**NAA40 (N-alpha-acetyltransferase 40), Homo sapiens**

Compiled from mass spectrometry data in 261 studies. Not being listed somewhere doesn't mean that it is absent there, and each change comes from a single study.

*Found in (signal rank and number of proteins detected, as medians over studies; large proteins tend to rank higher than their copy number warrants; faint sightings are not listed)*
• IMR-90 cells  rank 1800 of 7500 (1 study)
• NCI-H660 cells  rank 2300 of 9500 (1 study)
• Flp-In 293 cells  rank 2100 of 7700 (1 study)
• brain organoids (Homo sapiens with Oropouche virus)  rank 2200 of 5200 (1 study)
• HMC3 cells  rank 2900 of 8100 (2 studies, 1500 to 4200)
• BT-474 cells  rank 2900 of 8000 (2 studies, 2200 to 3600)
• HUVEC  rank 3000 of 8500 (3 studies, 3000 to 4600)
• cancer cell lines  rank 2600 of 6600 (1 study)
• MOLT-4 cells  rank 2700 of 6100 (1 study)
• MRC-5 cells  rank 2000 of 3500 (1 study)
• HEK293T cells  rank 3000 of 7300 (17 studies, middle half 2400 to 3600)
• U2OS cells  rank 2800 of 6600 (12 studies, middle half 2500 to 3700)
• HT-29 cells  rank 3400 of 9100 (3 studies, 2900 to 4400)
• CHME3 cells  rank 2300 of 3800 (1 study)
• A375R cells  rank 2800 of 5600 (1 study)
• blastocyst  rank 2900 of 5800 (1 study)
• QBI-293 cells  rank 3200 of 7000 (1 study)
• HEK293 Flp-In cells  rank 3500 of 8400 (1 study)
• HUVEC-CS cells  rank 3000 of 5900 (1 study)
• embryonic stem cells  rank 3400 of 7200 (3 studies, 2300 to 4800)
• A2780 cells  rank 3500 of 7600 (2 studies, 2000 to 4900)
• iPSC-derived cardiomyocytes  rank 3700 of 8800 (2 studies, 3700 to 3800)
• T-REx-293 cells  rank 3800 of 8900 (1 study)
• prostate cancer cells  rank 4000 of 9600 (1 study)
• NALM-6 cells  rank 3700 of 8100 (1 study)
• RC-K8 cells  rank 3600 of 7800 (1 study)
• iPSC-derived macrophages  rank 3900 of 9100 (1 study)
• AsPC-1 cells  rank 3400 of 6700 (1 study)
• induced pluripotent stem cells  rank 3700 of 7900 (8 studies, middle half 3000 to 4100)
• MV4-11 cells  rank 3800 of 8400 (2 studies, 2900 to 4700)
• double-positive cells  rank 3100 of 5800 (1 study)
• T-ALL cells  rank 3600 of 7500 (1 study)
• EGI-1 cells  rank 3200 of 5800 (1 study)
• 293T cells  rank 3700 of 7600 (1 study)
• iPSC-derived neurons  rank 3800 of 8100 (3 studies, 2500 to 5100)
• K029A cells  rank 3300 of 6300 (1 study)
• 293T cells (Homo sapiens with Severe acute respiratory syndrome coronavirus 2)  rank 3700 of 7600 (1 study)
• MelJuSo cells  rank 3500 of 6700 (1 study)
• THP-1 macrophages  rank 3600 of 7100 (1 study)
• neurons  rank 3300 of 5800 (1 study)
• LNCaP cells  rank 3800 of 7600 (2 studies, 3100 to 4400)
• neural progenitor cells  rank 3700 of 7300 (3 studies, 2600 to 4900)
• H9 embryonic stem cells  rank 2900 of 4600 (1 study)
• THP-1 macrophages (Homo sapiens with Vaccinia virus)  rank 3700 of 7200 (1 study)
• glioma stem cells  rank 4100 of 8500 (2 studies, 4000 to 4200)
• PSN1 cells  rank 4200 of 8900 (1 study)
• TIG-3 cells  rank 3600 of 6700 (1 study)
• A549 cells  rank 3900 of 7900 (7 studies, 3200 to 4700)
• HEK293 cells  rank 3700 of 7100 (18 studies, middle half 3300 to 4200)
• Panc-1 cells  rank 3600 of 6600 (5 studies, 3400 to 4100)
• HAP1 cells  rank 3800 of 7100 (7 studies, 2300 to 5900)
• skin organoid epidermis  rank 3800 of 7100 (1 study)
• HPAC cells  rank 3500 of 6100 (1 study)
• SK-MEL-239 cells  rank 3100 of 4700 (1 study)
• Ramos cells  rank 3700 of 6700 (2 studies, 3000 to 4400)
• brain endothelial cells  rank 4200 of 8500 (1 study)
• K562 cells  rank 3900 of 7100 (15 studies, middle half 3400 to 4200)
• kidney endothelial cells  rank 4300 of 8500 (1 study)
• Huh7 cells  rank 4100 of 7900 (4 studies, 3600 to 4200)
• OCI-Ly1 cells  rank 4200 of 7900 (1 study)
• LM2 cells  rank 4000 of 7400 (1 study)
• iPSC-derived dopaminergic neurons  rank 4400 of 8800 (1 study)
• A549 cells (Homo sapiens with Severe acute respiratory syndrome coronavirus 2)  rank 3600 of 6000 (2 studies, 3100 to 4100)
• lung endothelial cells  rank 4300 of 8500 (1 study)
• T47D cells  rank 3800 of 6400 (2 studies, 3300 to 4200)
• SW480 cells  rank 4300 of 8200 (4 studies, 4000 to 4700)
• HL-60 cells  rank 3600 of 5600 (2 studies, 3400 to 3700)
• Caco-2 cells (Homo sapiens with Severe acute respiratory syndrome coronavirus 2)  rank 3800 of 6100 (2 studies, 3200 to 4300)
• A673 cells  rank 3800 of 6300 (1 study)
• dermal fibroblasts  rank 4200 of 7500 (2 studies, 3900 to 4400)
• Huh7 cells (Homo sapiens with Severe acute respiratory syndrome coronavirus 2)  rank 4200 of 7600 (1 study)
• SK-OV-3 cells  rank 3400 of 4800 (1 study)
• GAMG cells  rank 3900 of 6600 (1 study)
• mesangial cells  rank 4000 of 6800 (1 study)
• A549 cells (Homo sapiens with Influenza B virus)  rank 3600 of 5300 (1 study)
• telencephalic organoids  rank 3800 of 5900 (1 study)
• aortic endothelial cells  rank 4600 of 8600 (1 study)
• cancer-associated fibroblasts  rank 4000 of 6700 (2 studies, 3500 to 4500)
• DU145 cells  rank 3900 of 6200 (2 studies)
• A375 cells  rank 4400 of 8000 (4 studies, 3400 to 5300)
• PC-3 cells  rank 4300 of 7600 (3 studies, 4100 to 4400)
• glioblastoma cells  rank 4600 of 8700 (2 studies, 4400 to 4900)
• NCI-H1568 cells  rank 4200 of 7200 (1 study)
• Caco-2 cells  rank 4300 of 7400 (1 study)
• THP-1 cells  rank 3800 of 5900 (1 study)
• HFFF-TERT fibroblasts  rank 4200 of 6900 (2 studies, 3700 to 4600)
• HFFF-TERT fibroblasts (Homo sapiens with Vaccinia virus)  rank 4200 of 6900 (2 studies, 3700 to 4700)
• SH-SY5Y cells  rank 4800 of 8900 (6 studies, 3300 to 4900)
• iPSC-derived endothelial cells  rank 4200 of 6700 (1 study)
• A431 cells  rank 4500 of 8000 (2 studies, 4000 to 5100)
• Merkel cell carcinoma xenograft tumor (Homo sapiens with Mus musculus)  rank 5300 of 11000 (1 study)
• KM12SM cells  rank 4200 of 6700 (1 study)
• colon cancer cells  rank 4000 of 6100 (1 study)
• GP2d cells  rank 4000 of 6200 (1 study)
• SW1463 cells  rank 4800 of 8600 (1 study)
• NCI-H292 cells  rank 4000 of 6000 (1 study)
• Jurkat cells  rank 4300 of 7100 (6 studies, 2000 to 5200)
• iPSC-derived myoblasts  rank 3900 of 5700 (1 study)
• MIA PaCa-2 cells  rank 4000 of 6100 (3 studies, 3600 to 4400)
• CD8+ CAR-T cells  rank 4100 of 6400 (1 study)
• 1BR3-hTERT cells  rank 4400 of 7400 (1 study)
• A549 cells (Homo sapiens with Influenza A virus)  rank 4400 of 7300 (2 studies, 3500 to 5300)
• KM12 cells  rank 4300 of 6700 (1 study)
• fibroblasts  rank 4500 of 7600 (1 study)
• CD4+ T cells  rank 4600 of 7700 (2 studies, 4400 to 4800)
• cardiac endothelial cells  rank 4800 of 8400 (1 study)
• H441 cells  rank 4600 of 7700 (2 studies, 3700 to 5500)
• mobilized peripheral blood CD34+ cells  rank 4800 of 8300 (1 study)
• HepG2 cells  rank 4800 of 8200 (5 studies, 4200 to 5400)
• MDA-MB-231 cells  rank 4200 of 6400 (3 studies, 2200 to 4400)
• SW620 cells  rank 4400 of 6800 (3 studies, 3800 to 4800)
• leukemic stem/progenitor cells  rank 4700 of 7800 (1 study)
• EBC-1 cells  rank 4500 of 7100 (1 study)
• embryoid bodies  rank 5300 of 9500 (1 study)
• MDA-MB-468 cells  rank 5000 of 8800 (2 studies, 3800 to 6300)
• BLM cells  rank 4800 of 7700 (1 study)
• MEL202 R625G-DEG cells  rank 4900 of 7900 (1 study)
• A549-hACE2 cells  rank 4500 of 6700 (1 study)
• SK-MEL-147 cells  rank 4900 of 8000 (1 study)
• LP-1 cells  rank 5000 of 8100 (1 study)
• endothelial colony forming cells  rank 5100 of 8300 (1 study)
• proximal tubular epithelial cells  rank 4400 of 6400 (1 study)
• A549-hACE2 cells (Homo sapiens with Severe acute respiratory syndrome coronavirus 2)  rank 4600 of 6700 (1 study)
• liver endothelial cells  rank 5100 of 8400 (1 study)
• Calu-3 cells (Homo sapiens with Severe acute respiratory syndrome coronavirus 2)  rank 4800 of 7400 (3 studies, 4600 to 5100)
• HFFF-TERT fibroblasts (Homo sapiens with Human betaherpesvirus 5)  rank 5000 of 7800 (1 study)
• Ishikawa cells  rank 4600 of 6800 (1 study)
• iPSC-derived astrocytes (Homo sapiens with JC polyomavirus)  rank 4900 of 7600 (1 study)
• iPSC-derived neural cells  rank 5100 of 8300 (1 study)
• LPS141 cells  rank 4600 of 6600 (1 study)
• Calu-3 cells  rank 4900 of 7400 (2 studies, 4700 to 5000)
• SEM cells  rank 5100 of 8100 (1 study)
• Flp-In T-REx 293 cells  rank 5200 of 8300 (1 study)
• blood outgrowth endothelial cells  rank 5300 of 8300 (1 study)
• LS1034 cells  rank 5200 of 7900 (1 study)
• gastric cancer cell lines  rank 5100 of 7500 (1 study)
• SNU-C5 cells  rank 5300 of 8000 (1 study)
• HCT116 cells  rank 5500 of 8700 (4 studies, 4400 to 6500)
• JJN-3 cells  rank 5500 of 8400 (1 study)
• OPM-2 cells  rank 5400 of 8100 (1 study)
• SNU-C5 cells (Homo sapiens with Escherichia coli)  rank 5800 of 9100 (1 study)
• KBM-7 cells  rank 5200 of 7500 (1 study)
• MCF7 cells  rank 5400 of 8000 (5 studies, 3700 to 6000)
• NCI-H1975 cells  rank 5500 of 7900 (1 study)
• HT-1080 cells  rank 5600 of 8200 (1 study)
• COR-L24 cells  rank 5800 of 8500 (1 study)
• cultured cancer cells  rank 5800 of 8300 (1 study)
• trophectoderm-like cells  rank 6000 of 8600 (1 study)
• 1321N1 cells  rank 7300 of 11000 (1 study)
• SK-MEL-28 cells  rank 7500 of 11000 (1 study)

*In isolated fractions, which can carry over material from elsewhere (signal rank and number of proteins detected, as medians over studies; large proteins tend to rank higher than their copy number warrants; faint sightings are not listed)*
• HEK293F cells, sucrose cushion pellet  rank 580 of 2000 (1 study)
• U2OS cells, chromatin  rank 730 of 3100 (1 study)
• IMR-90 cells, soluble fraction  rank 1400 of 7100 (1 study)

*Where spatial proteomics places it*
• ribosome and other large protein complexes  A549 cells
• ribosome and protein complexes  A549 cells

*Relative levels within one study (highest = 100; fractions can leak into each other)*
• HCC1419 cells 100, CAL-51 cells 94, T47D cells 74, HCC38 cells 60, down to MDA-MB-157 cells 38
• HLE cells 100, HLF cells 81, Hep3B cells 75, PH5CH hepatocytes 53, down to SNU-182 cells 10
• AsPC-1 cells 100, HPAC cells 80, MIA PaCa-2 cells 66, PANC-1 cells 47, down to SW1990 cells 3
• HLE cells 100, HLF cells 81, Hep3B cells 75, PH5CH-LTm cells 57, down to SNU-182 cells 10
• fractions of neural stem cells: nucleus 100, whole 17, cytosol 10

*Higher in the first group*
• primary human brain astrocytes cultured from healthy cortical tissue | SARS-CoV-2 infection vs mock | 1.4× (n=3)
• primary human brain astrocytes cultured from healthy cortical tissue | HIV-1 and SARS-CoV-2 co-infection vs mock | 1.3× (n=3)
• human HCT116 cells with auxin-inducible degron-tagged UPF1 | auxin-induced UPF1 depletion (15 h) vs DMSO | 1.6× (n=5)
• human HCT116 cells with auxin-inducible degron-tagged UPF1 | auxin-induced UPF1 depletion (24 h) vs DMSO | 1.9× (n=4)
• human Huh7 cells | 10 µM DUBTAC A1 (48 h) vs DMSO | 1.8× (n=3)
• human induced pluripotent stem cells 201B7 vs human dermal fibroblasts HDF1388 in culture | iPSC 201B7 vs parental dermal fibroblasts | 2.7× (n=3)
• early-stage non-small cell lung cancer tumours | large cell neuroendocrine carcinoma vs adenocarcinoma | 1.7× (n=10)
• human MCF7 breast cancer cells | long-term estrogen deprivation vs parental regular medium | 2.1× (n=3)
• human RPE1 cells arrested in G1 with palbociclib | palbociclib alone (enlarged) vs palbociclib plus Torin1 for 6 days | 1.6× (n=3)
• human U-2 OS osteosarcoma cells | IFN-γ (24 h) vs untreated control at 24 h | quantified only in IFN-γ 24 h (n=3)

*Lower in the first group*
• human 22Rv1 prostate cancer cells vs human RWPE-1 benign prostate epithelial cells | 22Rv1 prostate cancer cells vs benign RWPE-1 cells, both in MEM | 2.3× (n=3)
• human A431 epidermoid carcinoma cells | gefitinib (48 h) vs untreated, both with BCL6 siRNA | 1.4× (n=3)
• human A549 cells | PR8 wild-type influenza A virus infection vs mock | 1.6× (n=6)
• human A549-ACE2 cells | DZNep vs vehicle, SARS-CoV-2 infected | 1.6× (n=4)
• human clear cell renal cell carcinoma (ccRCC) cell line cells | STBD1 siRNA knockdown vs control siRNA | 1.8× (n=3)
• human CD4+ T cells infected in vitro with wild-type HIV-1 | tazemetostat vs DMSO, wild-type HIV-1 infection | 1.8× (n=6)
• 10-week cortical organoids differentiated from human induced pluripotent stem cells vs human induced pluripotent stem cells (UCLiOO017-A-1 line) | cortical organoids (IDMA medium) vs undifferentiated iPSCs | quantified only in iPSC (n=3)
• cultured human cells (FamB set) | Torin vs DMSO | 1.3× (n=4)
• human neural stem cells differentiated in culture for 14 days vs human neural stem cells in culture | 14 days of differentiation (PBS) vs undifferentiated | 1.8× (n=3)
• embryoid bodies differentiated from human H9 embryonic stem cells vs human H9 embryonic stem cells | embryoid body differentiation vs undifferentiated stem cells | 1.5× (n=3)
• embryoid bodies differentiated from human HS980 embryonic stem cells vs human HS980 embryonic stem cells | embryoid body differentiation vs undifferentiated stem cells | 1.3× (n=3)
• human HCT-116 colon cancer cells | CB039 (24 h) vs DMSO | 1.8× (n=4)
• human Hep3B hepatoma cells with endogenous PNPLA3 (HiBiT-tagged) | PNPLA3-I148M vs wild-type PNPLA3 | 1.4× (n=8)
• human HT29 colorectal cancer cells | PHD2 and GSTP1 double knockout vs control | 1.8× (n=3)
• proliferative early-passage human IMR90 lung fibroblasts | Inflachromene (5 days) vs untreated | 1.9× (n=3)
• H9 human embryonic stem cells differentiating into induced neurons by NGN2 induction | day 2 vs day 0 of neuronal differentiation | 1.4× (n=2)
• H9 human embryonic stem cells differentiating into induced neurons by NGN2 induction | day 4 vs day 0 of neuronal differentiation | 1.8× (n=2)
• H9 human embryonic stem cells differentiating into induced neurons by NGN2 induction | day 6 vs day 0 of neuronal differentiation | 2.1× (n=2)
• H9 human embryonic stem cells differentiating into induced neurons by NGN2 induction | day 8 vs day 0 of neuronal differentiation | 1.5× (n=2); this study has 2 more such comparisons
• human iPSC-derived cells carrying doxycycline-inducible NGN2, cultured feeder-free | day 7 of neuronal induction vs undifferentiated iPSCs | 1.5× (n=3)
• human iPSC-derived endothelial cells vs human induced pluripotent stem cells | iPSC-derived endothelial cells (day 21) vs undifferentiated iPSCs | 2.6× (n=3)
• human induced pluripotent stem cells differentiated into keratinocytes in culture | day 17 of differentiation vs day 0 | 2.6× (n=5)
• human KOLF2.1J iPSCs differentiated into neurons in culture | day 7 of neuronal differentiation vs undifferentiated iPSCs | 2.5× (n=5)
• human KOLF2.1J iPSCs differentiated into neurons in culture | day 10 of neuronal differentiation vs undifferentiated iPSCs | 2.3× (n=5)
• human KOLF2.1J iPSCs differentiated into neurons in culture | day 14 of neuronal differentiation vs undifferentiated iPSCs | 4× (n=5)
• human KOLF2.1J iPSCs differentiated into neurons in culture | day 21 of neuronal differentiation vs undifferentiated iPSCs | 2.6× (n=5)
• human KOLF2.1J iPSCs differentiated into neurons in culture | day 28 of neuronal differentiation vs undifferentiated iPSCs | 2.1× (n=5)
• human Ff-I01 iPSCs differentiated into hepatocyte-like cells in 2D culture | day 7 of differentiation vs day 0 iPSCs | 1.6× (n=3)
• human Ff-I01 iPSCs differentiated into hepatocyte-like cells in 2D culture | day 11 of differentiation vs day 0 iPSCs | 1.9× (n=3)
• human Ff-I01 iPSCs differentiated into hepatocyte-like cells in 2D culture | day 13 of differentiation vs day 0 iPSCs | 4× (n=3)
• human Ff-I01 iPSCs differentiated into hepatocyte-like cells in 2D culture | day 17 of differentiation vs day 0 iPSCs | 16× (n=2)
• human Ff-I01 iPSCs differentiated into hepatocyte-like cells in 2D culture | day 21 of differentiation vs day 0 iPSCs | 8.1× (n=3)
• NP-40-soluble proteins of human K562 cells | heat shock (2 h recovery) vs mock shock | 1.3× (n=3)
• immortalized human KM155C25 skeletal muscle satellite cells | differentiation day 1 (24 h) vs proliferating myoblasts (day -1) | 1.4× (n=3)
• immortalized human KM155C25 skeletal muscle satellite cells | differentiation day 2 (48 h) vs proliferating myoblasts (day -1) | 1.4× (n=3)
• immortalized human KM155C25 skeletal muscle satellite cells | differentiation day 3 (72 h) vs proliferating myoblasts (day -1) | 1.7× (n=3)
• immortalized human KM155C25 skeletal muscle satellite cells | differentiation day 4 (96 h) vs proliferating myoblasts (day -1) | 1.9× (n=3)
• human LNCaP prostate cancer cells vs human RWPE-1 benign prostate epithelial cells | LNCaP prostate cancer cells vs benign RWPE-1 cells, both in MEM | 3.3× (n=3)
• human LNCaP cells grown in charcoal-stripped serum medium | 10 nM R1881 vs ethanol vehicle | 1.9× (n=3)
• human LUHMES cells differentiated towards neurons in culture | day 15 of differentiation vs day 0, wild type | 1.7× (n=3)
• human MCF7 breast cancer cells | STARD7 shRNA knockdown vs control shRNA | 2.9× (n=3)
• human MDA-MB-231 breast cancer cells | palbociclib (7 days) vs DMSO, in serum-containing medium | 1.8× (n=2)
• human MDA-MB-231 breast cancer cells | palbociclib (7 days) vs DMSO, serum-free medium for the last 24 h | 1.8× (n=3)
• human MDA-MB-231 triple-negative breast cancer cells | radioresistant vs parental (radiosensitive) | 1.5× (n=3)
• human MHH-ES-1 Ewing sarcoma cells with doxycycline-inducible EWSR1-FLI1 shRNA | doxycycline-induced EWSR1-FLI1 knockdown vs untreated | 2.5× (n=3)
• human MIA PaCa-2 pancreatic cancer cells | JPH203 vs untreated | 1.4× (n=3)
• human MM.1S multiple myeloma cells | E14 (1 µM, 18 h) vs DMSO | 1.9× (n=4)
• human NCI-H1944 lung adenocarcinoma cells | IFN-γ (48 h) vs no IFN-γ, both with negative control siRNA | 1.3× (n=3)
• human NCI-H1944 lung adenocarcinoma cells | IFN-γ (48 h) vs no IFN-γ, both with PTP4A1 siRNA | 1.8× (n=3)
• human NCI-H660 cells | compound T (48 h) vs DMSO | 1.5× (n=3)
• pancreatic cells differentiated in vitro from human embryonic stem cell line HUES8 | day 59 duct-like organoids vs day 13 pancreatic progenitors | 1.7× (n=3)
• human PaTu-8902 pancreatic cancer cells | 500 nM brequinar (7 days) vs DMSO | 2.2× (n=3)
• human PaTu-8902 pancreatic cancer cells | 5 uM brequinar (7 days) vs DMSO | 3.7× (n=3)
• human PaTu-8988T pancreatic cancer cells | 5 uM brequinar (24 h) vs DMSO | 1.5× (n=3)
• human PC3 cells | compound T (48 h) vs DMSO | 2.1× (n=3)
• human PSN1 pancreatic cancer cells | JNJ-64619178 plus indisulam (96 h) vs DMSO | 1.5× (n=8)
• human RC-K8 lymphoma cell clones | ZNF217 knockout vs wild type | 1.4× (n=4)
• human RD-ES Ewing sarcoma cells with doxycycline-inducible EWSR1-FLI1 shRNA | doxycycline-induced EWSR1-FLI1 knockdown vs untreated | 1.6× (n=3)
• human ReNcell neural stem cells differentiated into neurons | day 8 vs day 0 of neuronal induction, 2D culture | 1.4× (n=2)
• human ReNcell neural stem cells differentiated into neurons | day 18 vs day 0 of neuronal induction, 2D culture | 1.5× (n=2)
• human SH-SY5Y neuroblastoma cells | differentiated vs undifferentiated, wild type | 1.5× (n=3)
• human SH-SY5Y neuroblastoma cells | FT671 vs DMSO, undifferentiated | 1.8× (n=3)
• human SH-SY5Y neuroblastoma cells | retinoic acid in 10% FBS for 6 days vs undifferentiated | 1.6× (n=3)
• human SH-SY5Y neuroblastoma cells | retinoic acid then retinoic acid plus TPA in 10% FBS for 6 days vs undifferentiated | 2.6× (n=3)
• human SH-SY5Y neuroblastoma cells | retinoic acid then retinoic acid plus TPA in 3% FBS for 6 days vs undifferentiated | 1.6× (n=3)
• human SH-SY5Y neuroblastoma cells | differentiation for 10 days vs undifferentiated, wild type | 1.8× (n=3)
• human SW1222 colorectal cancer cells | hypoxia vs normoxia, both at pH 6.4 | 1.9× (n=3)
• human WERI-RB1 retinoblastoma cells | etoposide-resistant WERI-ETOR vs parental WERI-RB1 | 1.8× (n=5)

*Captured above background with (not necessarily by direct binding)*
• streptavidin-bead pull-downs from human HEK293T cell lysate | nucleosome pull-down vs empty beads | quantified only in nucleosome (n=3)
• streptavidin-bead pull-downs from human HEK293T cell lysate | chromatosome (unmodified H1.2) pull-down vs empty beads | quantified only in chromatosome unmodified (n=3)
• Af1521 macrodomain pull-downs from human HEK293T cells expressing YFP-PARP14 vs empty control-bead pull-downs from human HEK293T cells expressing YFP-PARP14 | Af1521 beads vs empty beads, with wild-type PARP14 expressed | quantified only in WT Af1521 (n=5, technical repeats)
• StcE E447D mucin pull-downs from human K562 leukemia cell lysate vs human K562 leukemia cell lysate | StcE E447D pull-down vs unenriched lysate | 7.1× (n=3)

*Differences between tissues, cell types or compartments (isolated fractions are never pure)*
• Homo sapiens | HepG2 cells vs PH5CH hepatocytes | 2.7× lower (n=3)
• Homo sapiens | HLE cells vs PH5CH hepatocytes | 1.9× higher (n=3)
• human neural stem cells | nucleus vs whole cell input | 6.1× higher (n=4)
• human neural stem cells | nucleus vs cytosol | 9.7× higher (n=4)